SCP2 – Sterol carrier protein 2 in Arabidopsis thaliana

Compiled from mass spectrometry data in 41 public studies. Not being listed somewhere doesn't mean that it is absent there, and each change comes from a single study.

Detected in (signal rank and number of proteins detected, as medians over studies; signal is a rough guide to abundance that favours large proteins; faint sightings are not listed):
  dry seed	#340 of 2800 (1 study)
  seed	#490 of 1400 (3 studies, 340 to 1100)
  cultured cells	#920 of 3500 (3 studies, 900 to 2900)
  root	#1300 of 6600 (5 studies, 390 to 2200)
  cell suspension culture	#1100 of 4800 (1 study)
  seedling	#1300 of 3600 (16 studies, middle half 560 to 2600)
  whole plant	#1700 of 4900 (3 studies, 1300 to 1900)
  leaf	#1600 of 3000 (5 studies, 460 to 1900)
  seedling (Arabidopsis thaliana with Actinacidiphila bryophytorum)	#1600 of 2400 (1 study)
  seedling (Arabidopsis thaliana with Actinacidiphila cocklensis)	#1600 of 2400 (1 study)
  shoot	#3100 of 6000 (3 studies, 1700 to 3700)
  leaf epidermis	#2500 of 3700 (1 study)

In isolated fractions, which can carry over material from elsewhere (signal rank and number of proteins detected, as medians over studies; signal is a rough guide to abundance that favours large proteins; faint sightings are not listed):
  germinating seed, heat-stable proteome	#82 of 490 (1 study)
  seedling, heat-stable proteome	#110 of 650 (1 study)
  seed, monosomes	#950 of 6300 (1 study)

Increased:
  phosphate vs phosphite [Arabidopsis thaliana suspension cell cultures]: 1.6× (n=4)
  26 h vs 6 h after imbibition [seeds of Arabidopsis thaliana Col-0]: 2.8× (n=3)
  48 h vs 26 h after imbibition [seeds of Arabidopsis thaliana Col-0]: 1.9× (n=3)
  72 h vs 48 h after imbibition [seeds of Arabidopsis thaliana Col-0]: 2.1× (n=3)
  imbibed (48 h) vs after-ripened seeds, monosomal fraction [seeds of Arabidopsis thaliana accession Col-0]: 5.2× (n=3)
  imbibed (48 h) vs freshly harvested seeds, polysomal fraction [seeds of Arabidopsis thaliana accession Col-0]: 4.9× (n=3)
  rof1 rof2 double mutant vs wild type, both at 22 °C [rof1 rof2 double mutant Arabidopsis thaliana seedlings vs wild-type Arabidopsis thaliana seedlings]: 1.6× (n=3)
  rof1 rof2 double mutant vs wild type, both after heat acclimation at 37 °C [rof1 rof2 double mutant Arabidopsis thaliana seedlings vs wild-type Arabidopsis thaliana seedlings]: 1.8× (n=3)
  lon1-1 mutant vs wild type Col-0 [8-day-old dark-grown seedlings of Arabidopsis thaliana]: 2.2× (n=3)
  var1-1 mutant vs wild type, under cold stress at 12 °C [whole Arabidopsis thaliana plants]: 3.3× (n=3)
  light-grown vs dark-grown [Arabidopsis thaliana cell suspension cultures]: 1.6× (n=4)
  carbon starvation vs control with carbon, in atg7 knockout [Arabidopsis thaliana plants]: 1.6× (n=4)
  nitrogen starvation vs control with nitrogen, in atg7 knockout [Arabidopsis thaliana plants]: 1.6× (n=4)
  carbon starvation vs control with carbon, in atg8 nine-gene mutant [Arabidopsis thaliana plants]: 1.6× (n=4)

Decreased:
  phosphite vs phosphate-starved [Arabidopsis thaliana suspension cell cultures]: 1.9× (n=4)
  Cvi-0 vs Col-0, imbibed seeds, monosomal fraction [seeds of Arabidopsis thaliana accession Cvi-0 vs seeds of Arabidopsis thaliana accession Col-0]: 3× (n=3)
  48 h white light vs 0 h (etiolated) [whole seedlings of Arabidopsis thaliana Col-0 grown 3 days in the dark]: 2.2× (n=3)
  72 h white light vs 0 h (etiolated) [whole seedlings of Arabidopsis thaliana Col-0 grown 3 days in the dark]: 4.8× (n=3)
  96 h white light vs 0 h (etiolated) [whole seedlings of Arabidopsis thaliana Col-0 grown 3 days in the dark]: 5.6× (n=3)

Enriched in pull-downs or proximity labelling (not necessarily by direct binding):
  mRACE pull-down of MTF-labelled mitochondria vs wild-type negative control, seedlings [mRACE affinity purifications from seedlings of Arabidopsis thaliana]: 2.5× (n=4)